# Bos taurus GSTM3 (Glutathione S-transferase)

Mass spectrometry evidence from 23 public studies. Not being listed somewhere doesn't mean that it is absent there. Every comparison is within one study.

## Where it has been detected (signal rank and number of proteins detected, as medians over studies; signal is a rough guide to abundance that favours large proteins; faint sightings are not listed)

  sperm | rank 7 of 1700 (3 studies, 6 to 10)
  oocytes | rank 11 of 700 (2 studies, 5 to 17)
  embryo | rank 28 of 1700 (1 study)
  blastocyst | rank 34 of 2200 (2 studies, 19 to 48)
  testis | rank 54 of 4400 (1 study)
  4-6 cell embryo | rank 46 of 1600 (1 study)
  8-12 cell embryo | rank 47 of 1600 (1 study)
  submandibular gland | rank 67 of 3100 (1 study)
  vitreous humor | rank 43 of 1200 (1 study)
  arcuate nucleus | rank 93 of 4300 (1 study)
  corpus luteum | rank 92 of 1700 (1 study)
  cerebral cortex | rank 100 of 1200 (1 study)
  cumulus cells | rank 140 of 2100 (1 study)
  anterior pituitary | rank 260 of 3800 (1 study)
  kidney | rank 360 of 5200 (1 study)
  rumen epithelium | rank 420 of 3000 (1 study)
  longissimus thoracis muscle | rank 220 of 600 (1 study)
  milk somatic cells | rank 760 of 1500 (1 study)

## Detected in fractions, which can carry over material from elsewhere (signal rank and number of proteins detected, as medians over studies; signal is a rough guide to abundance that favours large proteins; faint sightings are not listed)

  vitreous humor, extracellular vesicles | rank 85 of 970 (1 study)
  seminal plasma, extracellular vesicles | rank 160 of 1800 (1 study)
  rod outer segments, membranes | rank 220 of 2900 (1 study)
  lens cortex, soluble fraction | rank 190 of 710 (1 study)

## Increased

  corpus luteum of German Fleckvieh dairy cows | estrous cycle day 8-12 vs day 5-7 | 2.8x (n=8)
  primary bovine myoblast lines derived from skeletal muscle and expanded in culture | conventional differentiation medium vs undifferentiated myoblasts in myoblast medium | 6.7x (n=2)

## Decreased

  corpus luteum of German Fleckvieh dairy cows | estrous cycle day >18 vs day 13-17 (regression) | 4.1x (n=8)

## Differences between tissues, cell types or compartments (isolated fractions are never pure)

  insoluble fraction of lens cortex fiber cells from bovine lenses | outer cortex region 1 vs outer cortex region 2 | 2.8x higher (n=4)
  soluble fraction of lens cortex fiber cells from bovine lenses | outer cortex region 1 vs outer cortex region 2 | 1.5x higher (n=4)